# G6PC1 Amine oxidase, Equus caballus

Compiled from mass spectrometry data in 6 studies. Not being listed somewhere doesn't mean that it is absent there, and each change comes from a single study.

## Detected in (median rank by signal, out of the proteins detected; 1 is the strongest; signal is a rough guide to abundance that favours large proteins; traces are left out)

- common digital extensor tendon; rank 230 of 3800 (1 study)
- superficial digital flexor tendon; rank 250 of 4600 (1 study)
- deep digital flexor tendon; rank 280 of 3900 (1 study)
- right atrium; rank 310 of 3000 (1 study)
- synovial fluid; rank 80 of 170 (1 study)
- blood plasma; rank 60 of 91 (1 study)
- uterine fluid; rank 240 of 360 (1 study)
- left atrium; rank 740 of 2800 (2 studies, 400 to 1100)
- left ventricle; rank 790 of 2700 (1 study)
- articular cartilage; rank 1900 of 3000 (1 study)